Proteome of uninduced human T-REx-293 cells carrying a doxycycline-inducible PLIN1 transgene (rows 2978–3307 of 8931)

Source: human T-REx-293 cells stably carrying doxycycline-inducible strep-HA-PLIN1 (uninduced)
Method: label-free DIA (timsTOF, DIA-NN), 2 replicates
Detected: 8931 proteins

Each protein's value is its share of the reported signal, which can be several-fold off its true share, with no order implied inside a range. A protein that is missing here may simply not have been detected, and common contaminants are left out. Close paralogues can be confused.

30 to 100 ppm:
{"gene_name": "AAMDC", "description": "Mth938 domain-containing protein"}
{"gene_name": "AASS", "description": "Alpha-aminoadipic semialdehyde synthase, mitochondrial"}
{"gene_name": "ABCC1", "description": "Multidrug resistance-associated protein 1"}
{"gene_name": "ABCC4", "description": "ATP-binding cassette sub-family C member 4"}
{"gene_name": "ABCF3", "description": "ATP-binding cassette sub-family F member 3"}
{"gene_name": "ADAM10", "description": "Disintegrin and metalloproteinase domain-containing protein 10"}
{"gene_name": "ADPRS", "description": "ADP-ribosylhydrolase ARH3"}
{"gene_name": "AFG2A", "description": "ATPase family gene 2 protein homolog A"}
{"gene_name": "AKAP1", "description": "A-kinase anchor protein 1, mitochondrial"}
{"gene_name": "AKT1S1", "description": "Proline-rich AKT1 substrate 1"}
{"gene_name": "ALDH6A1", "description": "Methylmalonate-semialdehyde/malonate-semialdehyde dehydrogenase [acylating], mitochondrial"}
{"gene_name": "ALG1", "description": "Chitobiosyldiphosphodolichol beta-mannosyltransferase"}
{"gene_name": "ALG9", "description": "Alpha-1,2-mannosyltransferase ALG9"}
{"gene_name": "AMPD2", "description": "AMP deaminase 2"}
{"gene_name": "ANAPC1", "description": "Anaphase-promoting complex subunit 1"}
{"gene_name": "ANK3", "description": "Ankyrin-3"}
{"gene_name": "ANKHD1", "description": "Ankyrin repeat and KH domain-containing protein 1"}
{"gene_name": "APIP", "description": "Methylthioribulose-1-phosphate dehydratase"}
{"gene_name": "APOOL", "description": "MICOS complex subunit MIC27"}
{"gene_name": "ARAF", "description": "Serine/threonine-protein kinase A-Raf"}
{"gene_name": "ARF1", "description": "ADP-ribosylation factor 1"}
{"gene_name": "ARFGAP2", "description": "ADP-ribosylation factor GTPase-activating protein 2"}
{"gene_name": "ARRB2", "description": "Beta-arrestin-2"}
{"gene_name": "ATAD5", "description": "ATPase family AAA domain-containing protein 5"}
{"gene_name": "ATP13A1", "description": "Endoplasmic reticulum transmembrane helix translocase"}
{"gene_name": "ATP6V1D", "description": "V-type proton ATPase subunit D"}
{"gene_name": "AURKAIP1", "description": "Small ribosomal subunit protein mS38"}
{"gene_name": "B4GALT7", "description": "Beta-1,4-galactosyltransferase 7"}
{"gene_name": "B4GAT1", "description": "Beta-1,4-glucuronyltransferase 1"}
{"gene_name": "BABAM2", "description": "BRISC and BRCA1-A complex member 2"}
{"gene_name": "BAG3", "description": "BAG family molecular chaperone regulator 3"}
{"gene_name": "BAG5", "description": "BAG family molecular chaperone regulator 5"}
{"gene_name": "BCKDHB", "description": "2-oxoisovalerate dehydrogenase subunit beta, mitochondrial"}
{"gene_name": "BCKDK", "description": "Branched-chain alpha-ketoacid dehydrogenase kinase"}
{"gene_name": "BICRA", "description": "BRD4-interacting chromatin-remodeling complex-associated protein"}
{"gene_name": "BSDC1", "description": "BSD domain-containing protein 1"}
{"gene_name": "BTAF1", "description": "TATA-binding protein-associated factor 172"}
{"gene_name": "C1orf122", "description": "Uncharacterized protein C1orf122"}
{"gene_name": "CAPN1", "description": "Calpain-1 catalytic subunit"}
{"gene_name": "CASP8", "description": "Caspase-8"}
{"gene_name": "CBL", "description": "E3 ubiquitin-protein ligase CBL"}
{"gene_name": "CCDC134", "description": "Coiled-coil domain-containing protein 134"}
{"gene_name": "CCDC137", "description": "Coiled-coil domain-containing protein 137"}
{"gene_name": "CCDC50", "description": "Coiled-coil domain-containing protein 50"}
{"gene_name": "CCDC59", "description": "Thyroid transcription factor 1-associated protein 26"}
{"gene_name": "CDC16", "description": "Cell division cycle protein 16 homolog"}
{"gene_name": "CDC23", "description": "Cell division cycle protein 23 homolog"}
{"gene_name": "CDCA5", "description": "Sororin"}
{"gene_name": "CDK11B", "description": "Cyclin-dependent kinase 11B"}
{"gene_name": "CDK6", "description": "Cyclin-dependent kinase 6"}
{"gene_name": "CHMP2B", "description": "Charged multivesicular body protein 2b"}
{"gene_name": "CHN1", "description": "N-chimaerin"}
{"gene_name": "CHRAC1", "description": "Chromatin accessibility complex protein 1"}
{"gene_name": "CKS1B", "description": "Cyclin-dependent kinases regulatory subunit 1"}
{"gene_name": "CLCC1", "description": "Chloride channel CLIC-like protein 1"}
{"gene_name": "CLGN", "description": "Calmegin"}
{"gene_name": "CMC2", "description": "COX assembly mitochondrial protein 2 homolog"}
{"gene_name": "CNOT7", "description": "CCR4-NOT transcription complex subunit 7"}
{"gene_name": "CNOT9", "description": "CCR4-NOT transcription complex subunit 9"}
{"gene_name": "COG3", "description": "Conserved oligomeric Golgi complex subunit 3"}
{"gene_name": "COQ3", "description": "Ubiquinone biosynthesis O-methyltransferase, mitochondrial"}
{"gene_name": "CPPED1", "description": "Serine/threonine-protein phosphatase CPPED1"}
{"gene_name": "CRYBG3", "description": "Very large A-kinase anchor protein"}
{"gene_name": "CSNK1D/CSNK1E", "description": "Casein kinase I isoform delta"}
{"gene_name": "CTCF", "description": "Transcriptional repressor CTCF"}
{"gene_name": "CTDSPL2", "description": "CTD small phosphatase-like protein 2"}
{"gene_name": "CTNNAL1", "description": "Alpha-catulin"}
{"gene_name": "CTNNB1", "description": "Catenin beta-1"}
{"gene_name": "CUX1", "description": "Homeobox protein cut-like 1"}
{"gene_name": "CWC22", "description": "Pre-mRNA-splicing factor CWC22 homolog"}
{"gene_name": "DBT", "description": "Lipoamide acyltransferase component of branched-chain alpha-keto acid dehydrogenase complex, mitochondrial"}
{"gene_name": "DCAF13", "description": "DDB1- and CUL4-associated factor 13"}
{"gene_name": "DCUN1D1", "description": "DCN1-like protein 1"}
{"gene_name": "DDA1", "description": "DET1- and DDB1-associated protein 1"}
{"gene_name": "DDX10", "description": "Probable ATP-dependent RNA helicase DDX10"}
{"gene_name": "DDX31", "description": "ATP-dependent DNA helicase DDX31"}
{"gene_name": "DGKE", "description": "Diacylglycerol kinase epsilon"}
{"gene_name": "DHX29", "description": "ATP-dependent RNA helicase DHX29"}
{"gene_name": "DHX33", "description": "ATP-dependent RNA helicase DHX33"}
{"gene_name": "DHX38", "description": "Pre-mRNA-splicing factor ATP-dependent RNA helicase PRP16"}
{"gene_name": "DHX40", "description": "Probable ATP-dependent RNA helicase DHX40"}
{"gene_name": "DNAJC19", "description": "Mitochondrial import inner membrane translocase subunit TIM14"}
{"gene_name": "DNAJC3", "description": "DnaJ homolog subfamily C member 3"}
{"gene_name": "DOCK11", "description": "Dedicator of cytokinesis protein 11"}
{"gene_name": "DRAP1", "description": "Dr1-associated corepressor"}
{"gene_name": "DSN1", "description": "Kinetochore-associated protein DSN1 homolog"}
{"gene_name": "EED", "description": "Polycomb protein EED"}
{"gene_name": "EHMT1", "description": "Histone-lysine N-methyltransferase EHMT1"}
{"gene_name": "EI24", "description": "Etoposide-induced protein 2.4 homolog"}
{"gene_name": "EID2", "description": "EP300-interacting inhibitor of differentiation 2"}
{"gene_name": "ELP2", "description": "Elongator complex protein 2"}
{"gene_name": "EMC8", "description": "ER membrane protein complex subunit 8"}
{"gene_name": "EPDR1", "description": "Mammalian ependymin-related protein 1"}
{"gene_name": "EPS15", "description": "Epidermal growth factor receptor substrate 15"}
{"gene_name": "ERBIN", "description": "Erbin"}
{"gene_name": "ETFDH", "description": "Electron transfer flavoprotein-ubiquinone oxidoreductase, mitochondrial"}
{"gene_name": "EXOC4", "description": "Exocyst complex component 4"}
{"gene_name": "EXOC6", "description": "Exocyst complex component 6"}
{"gene_name": "EXOC8", "description": "Exocyst complex component 8"}
{"gene_name": "FAIM", "description": "Fas apoptotic inhibitory molecule 1"}
{"gene_name": "FAM199X", "description": "Protein FAM199X"}
{"gene_name": "GALNT7", "description": "N-acetylgalactosaminyltransferase 7"}
{"gene_name": "GCFC2", "description": "Intron Large complex component GCFC2"}
{"gene_name": "GEMIN2", "description": "Gem-associated protein 2"}
{"gene_name": "GET4", "description": "Golgi to ER traffic protein 4 homolog"}
{"gene_name": "GMDS", "description": "GDP-mannose 4,6 dehydratase"}
{"gene_name": "GMPPB", "description": "Mannose-1-phosphate guanylyltransferase catalytic subunit beta"}
{"gene_name": "GNE", "description": "Bifunctional UDP-N-acetylglucosamine 2-epimerase/N-acetylmannosamine kinase"}
{"gene_name": "GNPAT", "description": "Dihydroxyacetone phosphate acyltransferase"}
{"gene_name": "GOLGA2", "description": "Golgin subfamily A member 2"}
{"gene_name": "GOLGA3", "description": "Golgin subfamily A member 3"}
{"gene_name": "GPAT4", "description": "Glycerol-3-phosphate acyltransferase 4"}
{"gene_name": "GPD1L", "description": "Glycerol-3-phosphate dehydrogenase 1-like protein"}
{"gene_name": "GPN1", "description": "GPN-loop GTPase 1"}
{"gene_name": "GPR107", "description": "Protein GPR107"}
{"gene_name": "GPR108", "description": "Protein GPR108"}
{"gene_name": "GPX4", "description": "Phospholipid hydroperoxide glutathione peroxidase GPX4"}
{"gene_name": "GRK6", "description": "G protein-coupled receptor kinase 6"}
{"gene_name": "GTF2B", "description": "Transcription initiation factor IIB"}
{"gene_name": "GTSE1", "description": "G2 and S phase-expressed protein 1"}
{"gene_name": "HECTD1", "description": "E3 ubiquitin-protein ligase HECTD1"}
{"gene_name": "HECTD3", "description": "E3 ubiquitin-protein ligase HECTD3"}
{"gene_name": "HERC1", "description": "Probable E3 ubiquitin-protein ligase HERC1"}
{"gene_name": "HGS", "description": "Hepatocyte growth factor-regulated tyrosine kinase substrate"}
{"gene_name": "HIP1", "description": "Huntingtin-interacting protein 1"}
{"gene_name": "HIP1R", "description": "Huntingtin-interacting protein 1-related protein"}
{"gene_name": "HK2", "description": "Hexokinase-2"}
{"gene_name": "HSDL1", "description": "Inactive hydroxysteroid dehydrogenase-like protein 1"}
{"gene_name": "IFT27", "description": "Intraflagellar transport protein 27 homolog"}
{"gene_name": "IFT81", "description": "Intraflagellar transport protein 81 homolog"}
{"gene_name": "INF2", "description": "Inverted formin-2"}
{"gene_name": "IPO11", "description": "Importin-11"}
{"gene_name": "ISCA1", "description": "Iron-sulfur cluster assembly 1 homolog, mitochondrial"}
{"gene_name": "ISG20L2", "description": "Interferon-stimulated 20 kDa exonuclease-like 2"}
{"gene_name": "ITPR1", "description": "Inositol 1,4,5-trisphosphate-gated calcium channel ITPR1"}
{"gene_name": "ITPRID2", "description": "Protein ITPRID2"}
{"gene_name": "JADE3", "description": "Protein Jade-3"}
{"gene_name": "KHDRBS3", "description": "KH domain-containing, RNA-binding, signal transduction-associated protein 3"}
{"gene_name": "KLC4", "description": "Kinesin light chain 4"}
{"gene_name": "KLHL9/KLHL13", "description": "Kelch-like protein 9"}
{"gene_name": "KPNA5/KPNA6/KPNA1", "description": "Importin subunit alpha-6"}
{"gene_name": "L1RE1", "description": "LINE-1 retrotransposable element ORF1 protein"}
{"gene_name": "LAMTOR2", "description": "Ragulator complex protein LAMTOR2"}
{"gene_name": "LIG1", "description": "DNA ligase 1"}
{"gene_name": "LIMS1", "description": "LIM and senescent cell antigen-like-containing domain protein 1"}
{"gene_name": "LNPEP", "description": "Leucyl-cystinyl aminopeptidase"}
{"gene_name": "LNPK", "description": "Endoplasmic reticulum junction formation protein lunapark"}
{"gene_name": "LSG1", "description": "Large subunit GTPase 1 homolog"}
{"gene_name": "LSM1", "description": "U6 snRNA-associated Sm-like protein LSm1"}
{"gene_name": "LSS", "description": "Lanosterol synthase"}
{"gene_name": "MACROD1", "description": "ADP-ribose glycohydrolase MACROD1"}
{"gene_name": "MAP1S", "description": "Microtubule-associated protein 1S"}
{"gene_name": "MAP7D1", "description": "MAP7 domain-containing protein 1"}
{"gene_name": "MAPRE2", "description": "Microtubule-associated protein RP/EB family member 2"}
{"gene_name": "MECP2", "description": "Methyl-CpG-binding protein 2"}
{"gene_name": "MED4", "description": "Mediator of RNA polymerase II transcription subunit 4"}
{"gene_name": "MEN1", "description": "Menin"}
{"gene_name": "METTL2B/METTL2A", "description": "tRNA N(3)-cytidine methyltransferase METTL2B"}
{"gene_name": "MGME1", "description": "Mitochondrial genome maintenance exonuclease 1"}
{"gene_name": "MIA2", "description": "Melanoma inhibitory activity protein 2"}
{"gene_name": "MINDY3", "description": "Ubiquitin carboxyl-terminal hydrolase MINDY-3"}
{"gene_name": "MON2", "description": "Protein MON2 homolog"}
{"gene_name": "MPHOSPH6", "description": "M-phase phosphoprotein 6"}
{"gene_name": "MPP1", "description": "55 kDa erythrocyte membrane protein"}
{"gene_name": "MPZL1", "description": "Myelin protein zero-like protein 1"}
{"gene_name": "MRFAP1", "description": "MORF4 family-associated protein 1"}
{"gene_name": "MRPL42", "description": "Large ribosomal subunit protein mL42"}
{"gene_name": "MRPS16", "description": "Small ribosomal subunit protein bS16m"}
{"gene_name": "MRPS17", "description": "Small ribosomal subunit protein uS17m"}
{"gene_name": "MRPS24", "description": "Small ribosomal subunit protein uS3m"}
{"gene_name": "MRPS5", "description": "Small ribosomal subunit protein uS5m"}
{"gene_name": "MTFP1", "description": "Mitochondrial fission process protein 1"}
{"gene_name": "MTOR", "description": "Serine/threonine-protein kinase mTOR"}
{"gene_name": "MTRES1", "description": "Mitochondrial transcription rescue factor 1"}
{"gene_name": "MTRR", "description": "Methionine synthase reductase"}
{"gene_name": "MYL1/MYL3", "description": "Myosin light chain 1/3, skeletal muscle isoform"}
{"gene_name": "NAA16", "description": "N-alpha-acetyltransferase 16, NatA auxiliary subunit"}
{"gene_name": "NACC1", "description": "Nucleus accumbens-associated protein 1"}
{"gene_name": "NCAM1", "description": "Neural cell adhesion molecule 1"}
{"gene_name": "NDUFA7", "description": "NADH dehydrogenase [ubiquinone] 1 alpha subcomplex subunit 7"}
{"gene_name": "NDUFB1", "description": "NADH dehydrogenase [ubiquinone] 1 beta subcomplex subunit 1"}
{"gene_name": "NDUFB5", "description": "NADH dehydrogenase [ubiquinone] 1 beta subcomplex subunit 5, mitochondrial"}
{"gene_name": "NDUFV3", "description": "NADH dehydrogenase [ubiquinone] flavoprotein 3, mitochondrial"}
{"gene_name": "NECAP2", "description": "Adaptin ear-binding coat-associated protein 2"}
{"gene_name": "NFXL1", "description": "NF-X1-type zinc finger protein NFXL1"}
{"gene_name": "NFYB", "description": "Nuclear transcription factor Y subunit beta"}
{"gene_name": "NMD3", "description": "60S ribosomal export protein NMD3"}
{"gene_name": "NR2F2", "description": "COUP transcription factor 2"}
{"gene_name": "NSD1", "description": "Histone-lysine N-methyltransferase, H3 lysine-36 specific"}
{"gene_name": "NSMCE3", "description": "Non-structural maintenance of chromosomes element 3 homolog"}
{"gene_name": "NT5C2", "description": "Cytosolic purine 5'-nucleotidase"}
{"gene_name": "NTHL1", "description": "Endonuclease III-like protein 1"}
{"gene_name": "NUDT4B/NUDT4", "description": "Diphosphoinositol polyphosphate phosphohydrolase NUDT4B"}
{"gene_name": "NUP58", "description": "Nucleoporin p58/p45"}
{"gene_name": "NUSAP1", "description": "Nucleolar and spindle-associated protein 1"}
{"gene_name": "ORC4", "description": "Origin recognition complex subunit 4"}
{"gene_name": "OXA1L", "description": "Mitochondrial inner membrane protein OXA1L"}
{"gene_name": "PAPSS1", "description": "Bifunctional 3'-phosphoadenosine 5'-phosphosulfate synthase 1"}
{"gene_name": "PARG", "description": "Poly(ADP-ribose) glycohydrolase"}
{"gene_name": "PAXBP1", "description": "PAX3- and PAX7-binding protein 1"}
{"gene_name": "PCK2", "description": "Phosphoenolpyruvate carboxykinase [GTP], mitochondrial"}
{"gene_name": "PDCL", "description": "Phosducin-like protein"}
{"gene_name": "PDCL3", "description": "Phosducin-like protein 3"}
{"gene_name": "PDRG1", "description": "p53 and DNA damage-regulated protein 1"}
{"gene_name": "PDSS1", "description": "All trans-polyprenyl-diphosphate synthase PDSS1"}
{"gene_name": "PEX11B", "description": "Peroxisomal membrane protein 11B"}
{"gene_name": "PHKA2", "description": "Phosphorylase b kinase regulatory subunit alpha, liver isoform"}
{"gene_name": "PHPT1", "description": "14 kDa phosphohistidine phosphatase"}
{"gene_name": "PI4KA", "description": "Phosphatidylinositol 4-kinase alpha"}
{"gene_name": "PIEZO1", "description": "Piezo-type mechanosensitive ion channel component 1"}
{"gene_name": "PIGU", "description": "GPI-anchor transamidase component PIGU"}
{"gene_name": "PIK3C3", "description": "Phosphatidylinositol 3-kinase catalytic subunit type 3"}
{"gene_name": "PIP5K1A", "description": "Phosphatidylinositol 4-phosphate 5-kinase type-1 alpha"}
{"gene_name": "PITHD1", "description": "PITH domain-containing protein 1"}
{"gene_name": "PKN1", "description": "Serine/threonine-protein kinase N1"}
{"gene_name": "PLEKHF1", "description": "Pleckstrin homology domain-containing family F member 1"}
{"gene_name": "PNKD", "description": "Probable thioesterase PNKD"}
{"gene_name": "POLD2", "description": "DNA polymerase delta subunit 2"}
{"gene_name": "POLR1E", "description": "DNA-directed RNA polymerase I subunit RPA49"}
{"gene_name": "POLR2G", "description": "DNA-directed RNA polymerase II subunit RPB7"}
{"gene_name": "POLR3A", "description": "DNA-directed RNA polymerase III subunit RPC1"}
{"gene_name": "POLR3B", "description": "DNA-directed RNA polymerase III subunit RPC2"}
{"gene_name": "POLR3C", "description": "DNA-directed RNA polymerase III subunit RPC3"}
{"gene_name": "PPOX", "description": "Protoporphyrinogen oxidase"}
{"gene_name": "PPP4R3A", "description": "Serine/threonine-protein phosphatase 4 regulatory subunit 3A"}
{"gene_name": "PPP4R3B", "description": "Serine/threonine-protein phosphatase 4 regulatory subunit 3B"}
{"gene_name": "PPP6C", "description": "Serine/threonine-protein phosphatase 6 catalytic subunit"}
{"gene_name": "PPWD1", "description": "Peptidylprolyl isomerase domain and WD repeat-containing protein 1"}
{"gene_name": "PRC1", "description": "Protein regulator of cytokinesis 1"}
{"gene_name": "PRKCI", "description": "Protein kinase C iota type"}
{"gene_name": "PRPSAP1", "description": "Phosphoribosyl pyrophosphate synthase-associated protein 1"}
{"gene_name": "PSME2", "description": "Proteasome activator complex subunit 2"}
{"gene_name": "PTGES2", "description": "Prostaglandin E synthase 2"}
{"gene_name": "PTPRG", "description": "Receptor-type tyrosine-protein phosphatase gamma"}
{"gene_name": "PTTG1", "description": "Securin"}
{"gene_name": "QSOX2", "description": "Sulfhydryl oxidase 2"}
{"gene_name": "RAB3GAP1", "description": "Rab3 GTPase-activating protein catalytic subunit"}
{"gene_name": "RAB8B", "description": "Ras-related protein Rab-8B"}
{"gene_name": "RABGGTB", "description": "Geranylgeranyl transferase type-2 subunit beta"}
{"gene_name": "RAC3", "description": "Ras-related C3 botulinum toxin substrate 3"}
{"gene_name": "RAD18", "description": "E3 ubiquitin-protein ligase RAD18"}
{"gene_name": "RANBP10", "description": "Ran-binding protein 10"}
{"gene_name": "RAP2C", "description": "Ras-related protein Rap-2c"}
{"gene_name": "RBM41", "description": "RNA-binding protein 41"}
{"gene_name": "RBMX2", "description": "RNA-binding motif protein, X-linked 2"}
{"gene_name": "RBPJ", "description": "Recombining binding protein suppressor of hairless"}
{"gene_name": "RCC1L", "description": "RCC1-like G exchanging factor-like protein"}
{"gene_name": "RFTN1", "description": "Raftlin"}
{"gene_name": "RGS10", "description": "Regulator of G-protein signaling 10"}
{"gene_name": "RIOK1", "description": "Serine/threonine-protein kinase RIO1"}
{"gene_name": "RLIG1", "description": "RNA ligase 1"}
{"gene_name": "RNASEH2A", "description": "Ribonuclease H2 subunit A"}
{"gene_name": "RNASEH2C", "description": "Ribonuclease H2 subunit C"}
{"gene_name": "RPP14", "description": "Ribonuclease P protein subunit p14"}
{"gene_name": "RPRD2", "description": "Regulation of nuclear pre-mRNA domain-containing protein 2"}
{"gene_name": "RUNX1", "description": "Runt-related transcription factor 1"}
{"gene_name": "SARM1", "description": "NAD(+) hydrolase SARM1"}
{"gene_name": "SCAF1", "description": "Splicing factor, arginine/serine-rich 19"}
{"gene_name": "SCAF11", "description": "Protein SCAF11"}
{"gene_name": "SCAMP4", "description": "Secretory carrier-associated membrane protein 4"}
{"gene_name": "SCML1", "description": "Sex comb on midleg-like protein 1"}
{"gene_name": "SDC2", "description": "Syndecan-2"}
{"gene_name": "SDF4", "description": "45 kDa calcium-binding protein"}
{"gene_name": "SETD3", "description": "Actin-histidine N-methyltransferase"}
{"gene_name": "SETDB1", "description": "Histone-lysine N-methyltransferase SETDB1"}
{"gene_name": "SF3B5", "description": "Splicing factor 3B subunit 5"}
{"gene_name": "SFT2D3", "description": "Vesicle transport protein SFT2C"}
{"gene_name": "SFXN4", "description": "Sideroflexin-4"}
{"gene_name": "SGTB", "description": "Small glutamine-rich tetratricopeptide repeat-containing protein beta"}
{"gene_name": "SIN3A", "description": "Paired amphipathic helix protein Sin3a"}
{"gene_name": "SIRT2", "description": "NAD-dependent protein deacetylase sirtuin-2"}
{"gene_name": "SKA3", "description": "Spindle and kinetochore-associated protein 3"}
{"gene_name": "SKP2", "description": "S-phase kinase-associated protein 2"}
{"gene_name": "SLC25A17", "description": "Peroxisomal membrane protein PMP34"}
{"gene_name": "SLC25A22", "description": "Mitochondrial glutamate carrier 1"}
{"gene_name": "SLC27A4", "description": "Long-chain fatty acid transport protein 4"}
{"gene_name": "SMC6", "description": "Structural maintenance of chromosomes protein 6"}
{"gene_name": "SNRNP27", "description": "U4/U6.U5 small nuclear ribonucleoprotein 27 kDa protein"}
{"gene_name": "SNX10", "description": "Sorting nexin-10"}
{"gene_name": "SNX12", "description": "Sorting nexin-12"}
{"gene_name": "SNX6", "description": "Sorting nexin-6"}
{"gene_name": "SPEN", "description": "Msx2-interacting protein"}
{"gene_name": "SPR", "description": "Sepiapterin reductase"}
{"gene_name": "SPTLC2", "description": "Serine palmitoyltransferase 2"}
{"gene_name": "STEAP3", "description": "Metalloreductase STEAP3"}
{"gene_name": "STXBP2", "description": "Syntaxin-binding protein 2"}
{"gene_name": "TBC1D13", "description": "TBC1 domain family member 13"}
{"gene_name": "TCP11L2", "description": "T-complex protein 11-like protein 2"}
{"gene_name": "TERF2", "description": "Telomeric repeat-binding factor 2"}
{"gene_name": "THUMPD3", "description": "tRNA (guanine(6)-N(2))-methyltransferase THUMP3"}
{"gene_name": "TIMELESS", "description": "Protein timeless homolog"}
{"gene_name": "TMEM30A", "description": "Cell cycle control protein 50A"}
{"gene_name": "TMEM41B", "description": "Transmembrane protein 41B"}
{"gene_name": "TOR1A", "description": "Torsin-1A"}
{"gene_name": "TOR1AIP2", "description": "Torsin-1A-interacting protein 2"}
{"gene_name": "TOX4", "description": "TOX high mobility group box family member 4"}
{"gene_name": "TPRG1L", "description": "Tumor protein p63-regulated gene 1-like protein"}
{"gene_name": "TRAFD1", "description": "TRAF-type zinc finger domain-containing protein 1"}
{"gene_name": "TRAM1", "description": "Translocating chain-associated membrane protein 1"}
{"gene_name": "TRAPPC3", "description": "Trafficking protein particle complex subunit 3"}
{"gene_name": "TRIM2", "description": "Tripartite motif-containing protein 2"}
{"gene_name": "TRIM27", "description": "Zinc finger protein RFP"}
{"gene_name": "TRIM33", "description": "E3 ubiquitin-protein ligase TRIM33"}
{"gene_name": "TTC4", "description": "Tetratricopeptide repeat protein 4"}
{"gene_name": "TTK", "description": "Dual specificity protein kinase TTK"}
{"gene_name": "TXNL4A", "description": "Thioredoxin-like protein 4A"}
{"gene_name": "UBA3", "description": "NEDD8-activating enzyme E1 catalytic subunit"}
{"gene_name": "UBAP2", "description": "Ubiquitin-associated protein 2"}
{"gene_name": "UBE2G2", "description": "Ubiquitin-conjugating enzyme E2 G2"}
{"gene_name": "UBE4A", "description": "Ubiquitin conjugation factor E4 A"}
{"gene_name": "UPF2", "description": "Regulator of nonsense transcripts 2"}
{"gene_name": "URB1", "description": "Nucleolar pre-ribosomal-associated protein 1"}
{"gene_name": "URB2", "description": "Unhealthy ribosome biogenesis protein 2 homolog"}
{"gene_name": "USP24", "description": "Ubiquitin carboxyl-terminal hydrolase 24"}
{"gene_name": "USP38", "description": "Ubiquitin carboxyl-terminal hydrolase 38"}
{"gene_name": "VMA21", "description": "Vacuolar ATPase assembly integral membrane protein VMA21"}
{"gene_name": "VPS33A", "description": "Vacuolar protein sorting-associated protein 33A"}
{"gene_name": "VRK3", "description": "Serine/threonine-protein kinase VRK3"}
{"gene_name": "VTI1B", "description": "Vesicle transport through interaction with t-SNAREs homolog 1B"}
{"gene_name": "VWA8", "description": "von Willebrand factor A domain-containing protein 8"}
{"gene_name": "WDFY1", "description": "WD repeat and FYVE domain-containing protein 1"}
{"gene_name": "WDR70", "description": "WD repeat-containing protein 70"}
{"gene_name": "YIF1B", "description": "Protein YIF1B"}
{"gene_name": "ZCCHC9", "description": "Zinc finger CCHC domain-containing protein 9"}
{"gene_name": "ZDHHC6", "description": "Palmitoyltransferase ZDHHC6"}
{"gene_name": "ZFHX4", "description": "Zinc finger homeobox protein 4"}
{"gene_name": "ZIC2", "description": "Zinc finger protein ZIC 2"}
{"gene_name": "ZNF189", "description": "Zinc finger protein 189"}
{"gene_name": "ZNF318", "description": "Zinc finger protein 318"}
{"gene_name": "ZNF593", "description": "Zinc finger protein 593"}